# SLCO4A1, Solute carrier organic anion transporter family member 4A1, Homo sapiens

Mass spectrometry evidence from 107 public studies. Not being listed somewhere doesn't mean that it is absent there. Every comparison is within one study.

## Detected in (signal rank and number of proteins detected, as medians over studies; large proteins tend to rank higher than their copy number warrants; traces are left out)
- CaOV3 cells: rank 1600 of 5000 (1 study)
- IGROV1 cells: rank 1700 of 5200 (1 study)
- PC-3 cells: rank 2300 of 7200 (6 studies, 1500 to 4000)
- OPM-2 cells: rank 2500 of 8100 (1 study)
- RCC4 cells: rank 2400 of 6300 (1 study)
- LP-1 cells: rank 2800 of 8100 (1 study)
- LM3 cells: rank 2500 of 5300 (1 study)
- SF188 cells: rank 1900 of 2800 (1 study)
- pancreatic cancer cells: rank 3000 of 7000 (2 studies, 2700 to 3300)
- HUVEC-CS cells: rank 3000 of 5900 (1 study)
- A673 cells: rank 3100 of 6300 (1 study)
- SU.86.86 cells: rank 3500 of 7900 (1 study)
- A375 cells: rank 3700 of 8000 (3 studies, 1400 to 5700)
- KM12 cells: rank 3500 of 6700 (1 study)
- MIA PaCa-2 cells: rank 3300 of 6100 (5 studies, 1100 to 4000)
- ovarian clear cell carcinoma cells: rank 3400 of 6100 (1 study)
- colorectal cancer organoids: rank 3400 of 6200 (1 study)
- SW1463 cells: rank 4300 of 8600 (1 study)
- PANC-1 cells: rank 4000 of 7200 (4 studies, 2800 to 5200)
- Huh7 cells: rank 3900 of 6700 (2 studies, 3300 to 4500)
- K029A cells: rank 3800 of 6300 (1 study)
- DU145 cells: rank 3800 of 6000 (1 study)
- jejunal enteroids: rank 4100 of 6700 (1 study)
- KM12C cells: rank 4100 of 6800 (1 study)
- HCT116 cells: rank 4400 of 7200 (4 studies, 2700 to 5400)
- SW480 cells: rank 4300 of 6900 (5 studies, 1800 to 5200)
- AsPC-1 cells: rank 4300 of 6700 (1 study)
- renal proximal tubular epithelial cells: rank 4300 of 6400 (1 study)
- T-REx-293 cells: rank 5100 of 8900 (1 study)
- renal proximal tubular epithelial cells (Homo sapiens with BK polyomavirus): rank 4400 of 6400 (1 study)
- PSN1 cells: rank 5200 of 8900 (1 study)
- SW1990 cells: rank 4600 of 7000 (1 study)
- T24 cells: rank 4900 of 7700 (2 studies, 3000 to 6800)
- MCF7 cells: rank 5200 of 8600 (3 studies, 4100 to 6000)
- SW620 cells: rank 4900 of 7300 (2 studies, 4400 to 5300)
- KM12SM cells: rank 4700 of 6700 (1 study)
- SNU-C5 cells (Homo sapiens with Escherichia coli): rank 5400 of 9100 (1 study)
- SNU-C5 cells: rank 5100 of 8000 (1 study)
- LNCaP cells: rank 5400 of 8800 (1 study)
- NCI-H660 cells: rank 5600 of 9500 (1 study)
- RKO cells: rank 5000 of 7300 (1 study)
- Calu-3 cells: rank 5000 of 7400 (1 study)
- HT-1080 cells: rank 5500 of 8500 (2 studies, 5400 to 5600)
- KYSE-270 cells: rank 5500 of 8300 (1 study)
- lymphoma cell lines: rank 6300 of 9100 (1 study)
- HEK293 cells: rank 7600 of 11000 (1 study)

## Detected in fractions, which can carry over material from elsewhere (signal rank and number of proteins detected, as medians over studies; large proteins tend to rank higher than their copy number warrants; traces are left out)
- MIA PaCa-2 cells, cell surface: rank 120 of 1300 (1 study)
- PANC-1 cells, cell surface: rank 220 of 1400 (1 study)
- brain microvascular endothelial cells, extracellular vesicles: rank 250 of 1500 (1 study)
- brain microvascular endothelial cells, extracellular vesicles (Homo sapiens with Escherichia coli): rank 230 of 1200 (1 study)
- BJAB cells, cell surface: rank 270 of 940 (1 study)
- PANC-1 cells, extracellular vesicles: rank 470 of 2500 (1 study)
- A549 cells, early endosomes (Homo sapiens with Influenza A virus): rank 900 of 7400 (1 study)
- A549 cells, late endosomes (Homo sapiens with Influenza A virus): rank 1100 of 7200 (1 study)

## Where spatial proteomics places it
- plasma membrane: NCI-H322 cells
- endoplasmic reticulum, including peroxisome (UniProt gives cell membrane): U251 cells

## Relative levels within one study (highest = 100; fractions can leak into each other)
- pancreas cancer cell lines 100, kidney cancer cell lines 89, endometrium cancer cell lines 83, large intestine cancer cell lines 76, down to central nervous system cancer cell lines 26
- BT-549 cells 100, HCC1937 cells 58, HCC70 cells 42, HCC1954 cells 33, down to SK-BR-3 cells 19
- SUM149PT cells 100, BT-20 cells 45, MCF7 cells 36, HCC38 cells 29, down to T47D cells 11
- HCC2157 cells 100, BT-549 cells 93, HCC1937 cells 57, HCC1599 cells 43, down to SUM185PE cells 26
- TANOUE cells 100, PEER cells 71, CCRF-HSB-2 cells 59, P12-ICHIKAWA cells 58, down to HPB-ALL cells 10
- SU.86.86 cells 100, KYSE-270 cells 28, TT cells 4, COR-L24 cells 4
- CaOV3 cells 100, IGROV1 cells 87, JHOC-5 cells 70
- fractions of HEK293T cells: SEC61b-positive ER membrane vesicles 100, microsomes 51, whole 26

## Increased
- primary B cells isolated from human peripheral blood and cultured | EBV infection (2 days) vs uninfected | 2.1× (n=3)
- primary B cells isolated from human peripheral blood and cultured | EBV infection (4 days) vs uninfected | 3.2× (n=3)
- primary B cells isolated from human peripheral blood and cultured | EBV infection (7 days) vs uninfected | 3.1× (n=3)
- primary B cells isolated from human peripheral blood and cultured | EBV infection (14 days) vs uninfected | 2.4× (n=3)
- human Calu-3 lung adenocarcinoma cells | ancestral SARS-CoV-2 (7 days) vs UV-inactivated ancestral virus | 1.4× (n=3)
- human Calu-3 lung adenocarcinoma cells | ancestral SARS-CoV-2 (7 days) vs not infected | 1.7× (n=3)
- human Calu-3 lung adenocarcinoma cells | alpha variant SARS-CoV-2 (7 days) vs not infected | 1.8× (n=3)
- human HepG2 cells | simvastatin (25 µM, 48 h) vs vehicle control | 2.2× (n=3, technical repeats)
- human Huh7 cells | 10 µM DUBTAC A1 (48 h) vs DMSO | 1.5× (n=3)
- human K029A melanoma cells | chronic BRAF-inhibitor resistant vs parental, both DMSO-treated | 3.6× (n=3)
- lysosomes isolated by Lyso-IP from human K562 CRISPRi cells (total lysosomal extract) | ATP6V1E1 knockdown vs non-targeting control | 2× (n=3)
- human MCF7 breast cancer cells | long-term estrogen-deprived (LTED) vs parental, both serum-starved and unstimulated | 2.3× (n=3)
- human MCF7 breast cancer cells | tamoxifen-resistant (TAMR) vs parental, both serum-starved and unstimulated | 4.8× (n=3)
- human MCF7 breast cancer cells | long-term estrogen-deprived (LTED) cells in their own estrogen-free medium vs parental cells in normal medium | 1.8× (n=3)
- human MCF7 breast cancer cells | tamoxifen-resistant (TAMR) cells with 4-hydroxytamoxifen vs parental cells in normal medium | 2.1× (n=3)
- human MDA-MB-231 triple-negative breast cancer cells | TR-57 (150 nM, 48 h) vs DMSO vehicle | 1.8× (n=11)
- human MM.1S multiple myeloma cells | E14 (1 µM, 18 h) vs DMSO | 1.5× (n=4)
- human NCI-H1944 lung adenocarcinoma cells | IFN-γ (48 h) vs no IFN-γ, both with negative control siRNA | 1.5× (n=3)
- human NCI-H1944 lung adenocarcinoma cells | IFN-γ (48 h) vs no IFN-γ, both with PTP4A1 siRNA | 1.3× (n=3)
- human PANC-1 pancreatic cancer cells | RMC-7977 (168 h) vs DMSO | 1.9× (n=3)
- human PaTu-8902 pancreatic cancer cells | 500 nM brequinar (24 h) vs DMSO | 1.4× (n=3)
- human PaTu-8902 pancreatic cancer cells | 5 uM brequinar (24 h) vs DMSO | 1.3× (n=3)
- human PaTu-8988T pancreatic cancer cells | 500 nM brequinar (24 h) vs DMSO | 1.5× (n=3)
- human PaTu-8988T pancreatic cancer cells | 5 uM brequinar (24 h) vs DMSO | 1.5× (n=3)
- human PC3 prostate cancer cells vs human RWPE-1 benign prostate epithelial cells | PC3 prostate cancer cells vs benign RWPE-1 cells, both in MEM | 3.1× (n=3)
- human SU-DHL-6 diffuse large B cell lymphoma cells | DOT1L inhibitor plus EZH2 inhibitor vs DMSO | 1.5× (n=4)
- human SW1222 colorectal cancer cells | acidic pH 6.4 vs pH 7.4, both in hypoxia | 1.5× (n=3)
- human U1 promonocytic cells latently infected with HIV-1 | prostratin vs untreated | 1.4× (n=3)
- human U251 glioblastoma cells under continuous temozolomide treatment | temozolomide for 21 days vs untreated | 1.5× (n=5)

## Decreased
- human 22Rv1 prostate cancer cells vs human RWPE-1 benign prostate epithelial cells | 22Rv1 prostate cancer cells vs benign RWPE-1 cells, both in MEM | quantified only in RWPE-1 MEM (n=3)
- extracellular vesicles from culture supernatant of human 786-O luciferase-expressing renal cell carcinoma cells | bone metastatic 786-O BM vs parental 786-O luc | 5.6× (n=3)
- human A375 melanoma cells | CR-1-31-B (10 nM, 36 h) vs DMSO | 1.9× (n=4)
- human A431 epidermoid carcinoma cells | gefitinib (48 h) vs untreated, both with control siRNA | 1.5× (n=3)
- cultured human cells (FamC set) | Torin vs DMSO | 1.3× (n=4)
- human GSC456 glioblastoma stem cells | YRDC knockdown vs control knockdown, both in high threonine medium | 1.6× (n=4)
- human HCC827 lung adenocarcinoma cells | gefitinib-resistant HCC827/GR vs parental HCC827 | 2.7× (n=3)
- human HCT116 cells | indisulam (24 h) vs DMSO | 6× (n=6)
- human HepG2 cells | JMJD5 knockout vs wild type | 1.5× (n=3)
- human KM-12 colorectal cancer cells | 100 nM CG-428 (2 h) vs DMSO | 1.7× (n=3)
- human LNCaP prostate cancer cells vs human RWPE-1 benign prostate epithelial cells | LNCaP prostate cancer cells vs benign RWPE-1 cells, both in MEM | quantified only in RWPE-1 MEM (n=3)
- human MM.1S multiple myeloma cells | palbociclib (24 h) vs DMSO | 1.3× (n=2)
- human MM.1S multiple myeloma cells | YKL-06-102 (24 h) vs DMSO | 1.4× (n=2)
- human NB1 neuroblastoma cells | ALKAL2 with lorlatinib vs ALKAL2 alone, 24 h | 1.5× (n=2)
- human OMM2.5 uveal melanoma cells expressing Cas9 with a doxycycline-inducible CDS2 sgRNA | doxycycline-induced CDS2 knockout vs DMSO vehicle | 3.2× (n=3)
- human high-grade serous ovarian cancer cells | MEK inhibitor (72 h) vs DMSO | quantified only in DMSO (n=3)
- human pancreatic ductal adenocarcinoma cells | sotorasib (3 days) vs DMSO | 2× (n=3)
- human PaTu-8902 pancreatic cancer cells | 5 uM brequinar (7 days) vs DMSO | 1.4× (n=3)
- human RC-K8 lymphoma cell clones | ZNF217 knockout vs wild type | 2.3× (n=4)
- human U937 promonocytic cells | DON vs untreated | 1.7× (n=3)

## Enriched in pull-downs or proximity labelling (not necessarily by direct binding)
- streptavidin pull-downs from human cells expressing MyrPalm-BirA* | biotin vs no biotin in MyrPalm-BirA* cells | quantified only in MyrPalm plus biotin (n=4)
- streptavidin pull-downs from human cells expressing MyrPalm-BirA* vs streptavidin pull-downs from human cells expressing BirA* | MyrPalm-BirA* with biotin vs non-targeted BirA* | quantified only in MyrPalm plus biotin (n=3)
- streptavidin pull-downs from sucrose-gradient fractions of human cells expressing MyrPalm-BirA* | biotin vs no biotin in MyrPalm-BirA* cells | quantified only in MyrPalm plus biotin (n=3)
- streptavidin pull-downs from sucrose-gradient fractions of human cells expressing MyrPalm-BirA* vs streptavidin pull-downs from sucrose-gradient fractions of human cells expressing BirA* | MyrPalm-BirA* with biotin vs non-targeted BirA* | quantified only in MyrPalm plus biotin (n=2)
- BirA*-FLAG bait BioID streptavidin pull-downs from human Flp-In T-REx 293 cells | Kir2.1 wild-type BioID vs transmembrane control BioID | 13× (n=3)
- BirA*-FLAG bait BioID streptavidin pull-downs from human Flp-In T-REx 293 cells | Kir2.1 Δ314-315 mutant BioID vs transmembrane control BioID | 3.5× (n=3)
- streptavidin pull-downs of miniTurbo proximity labelling in human Flp-In T-REx 293 cells | LYN-miniTurbo pull-down vs GFP-miniTurbo, both DMSO | 9.8× (n=3)
- acyl-biotin exchange pull-downs from human umbilical vein endothelial cells (HUVEC) | hydroxylamine-treated vs no-hydroxylamine control, oleic acid-treated cells | quantified only in OA +HA (n=2)
- probe-labelled, click-enriched proteins from human PANC-1 cells overexpressing ZDHHC20 | ZDHHC20(Y181G) vs wild-type ZDHHC20, both labelled with 18-Bz probe | 3.1× (n=4)
- NeutrAvidin pull-downs from polarized human T84 cell monolayers on transwell inserts | basolateral biotinylated pull-down vs non-biotinylated background | 2.6× (n=4)

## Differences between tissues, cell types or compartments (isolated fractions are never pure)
- Homo sapiens | KURAMOCHI vs CAOV3 cells | quantified only in CAOV3 (n=6)

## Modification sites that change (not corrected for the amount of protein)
- K56 ubiquitination (GlyGly on lysine) (Q96BD0): human HepG2 cells stably transduced with lentivirus | serpinc1 overexpression vs control lentivirus | 3.7× higher (n=3)
- S34 phosphorylation (Q96BD0): human HCT116 cells | Salmonella infection (30 min) vs uninfected | 1.7× higher (n=3)
- S34 phosphorylation (Q96BD0): human hepatocellular carcinoma cells, phosphopeptide-enriched | glucagon vs vehicle | 9.9× higher (n=4)
- S34 phosphorylation (Q96BD0): human MCF7 breast cancer cells | tamoxifen-resistant (TAMR) vs parental, both serum-starved and unstimulated | 22× higher (n=3)
- S34 phosphorylation (Q96BD0): human MIA PaCa-2 cells | 10% serum (10 min) vs untreated | 3.3× higher (n=4)
- S40 phosphorylation (Q96BD0): human 5637 bladder cancer cells | hypoxia and glucose deprivation vs normoxia and glucose-replete | 1.7× lower (n=3)
- S40 phosphorylation (Q96BD0): human NCI-H358 lung cancer cells | MRTX1257 (72 h) vs DMSO | 1.6× lower (n=4)
- S40 phosphorylation (Q96BD0): human HaCaT cells | 10% serum (10 min) vs untreated | 1.8× higher (n=4)
- S40 phosphorylation (Q96BD0): human JMSU1 bladder cancer cells | erdafitinib-resistant vs parental | 2.7× higher (n=3)
- S40 phosphorylation (Q96BD0): human RPE1 epithelial cells | DYRK1B-SFB overexpression (doxycycline, 36 h) vs DYRK1B control line | 1.7× lower (n=2)
- S40 phosphorylation (Q96BD0): human SW837 colorectal cancer cells | MRTX1257 (24 h) vs DMSO | 1.5× lower (n=4)
- S40 phosphorylation (Q96BD0): human T24 bladder cancer cells | hypoxia and glucose deprivation vs normoxia and glucose-replete | 3.1× lower (n=3)
- S40 phosphorylation (Q96BD0): human WTC11 induced pluripotent stem cells in pluripotency medium | hypertonic shock for 5 min vs untreated control | 2.4× higher (n=4)
- S43 phosphorylation (Q96BD0): human BT-474 cells | 10% serum (10 min) vs untreated | 5.1× lower (n=4)
- S43 phosphorylation (Q96BD0): human MIA PaCa-2 cells | 10% serum (10 min) vs untreated | 1.6× lower (n=4)
- S43 phosphorylation (Q96BD0): human MM.1S multiple myeloma cells | 18 nM carfilzomib (24 h) vs DMSO | 12× lower (n=3)
- S43 phosphorylation (Q96BD0): human RPE-1 retinal pigment epithelial cells | DYRK1A(WT)-SFB overexpression vs parental | 2.2× lower (n=4)
- S43 phosphorylation (Q96BD0): human RPE-1 retinal pigment epithelial cells | kinase-dead DYRK1A(K188R)-SFB vs wild-type DYRK1A-SFB overexpression | 1.7× higher (n=4)
- S46 phosphorylation (Q96BD0): human HCT116 cells | Salmonella infection (30 min) vs uninfected | 2.7× higher (n=3)
- S46 phosphorylation (Q96BD0): human HCT116 cells | Salmonella infection (2 h) vs uninfected | 1.9× higher (n=3)
- S50 phosphorylation (Q96BD0): human HCT116 cells | Salmonella infection (30 min) vs uninfected | 2.7× higher (n=3)
- S50 phosphorylation (Q96BD0): human HCT116 cells | Salmonella infection (2 h) vs uninfected | 1.9× higher (n=3)
- S50 phosphorylation (Q96BD0): human MCF7 breast cancer cells | tamoxifen-resistant (TAMR) vs parental, both serum-starved and unstimulated | 6.7× higher (n=3)
- S50 phosphorylation (Q96BD0): human MIA PaCa-2 pancreatic cancer cells | MRTX1257 (24 h) vs DMSO | 2.5× lower (n=4)
- T27 phosphorylation (Q96BD0): human DLD-1 cells | 10% serum (10 min) vs untreated | 2.6× lower (n=4)
- T27 phosphorylation (Q96BD0): human HaCaT cells | 10% serum (10 min) vs untreated | 22× lower (n=4)
- T27 phosphorylation (Q96BD0): human MIA PaCa-2 cells | 10% serum (10 min) vs untreated | 4.5× lower (n=4)
- T27 phosphorylation (Q96BD0): human ML-1 cells | 10% serum (10 min) vs untreated | 1.6× lower (n=4)
- T37 phosphorylation (Q96BD0): human DLD-1 cells | 10% serum (10 min) vs untreated | 2.9× lower (n=4)
- T37 phosphorylation (Q96BD0): human HaCaT cells | 10% serum (10 min) vs untreated | 21× lower (n=4)
- T37 phosphorylation (Q96BD0): human HCT116 cells | Salmonella infection (30 min) vs uninfected | 2.3× lower (n=3)
- T37 phosphorylation (Q96BD0): human MIA PaCa-2 cells | 10% serum (10 min) vs untreated | 3.2× lower (n=4)